# NCU02438 – dihydrolipoyllysine-residue succinyltransferase, Neurospora crassa

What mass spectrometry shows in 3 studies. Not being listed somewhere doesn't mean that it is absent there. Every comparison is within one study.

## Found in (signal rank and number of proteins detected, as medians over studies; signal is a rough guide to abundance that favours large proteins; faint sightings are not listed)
  conidia; #200 of 3600 (1 study)
  mycelium; #240 of 3600 (1 study)
  cultured cells; #240 of 3200 (2 studies, 200 to 270)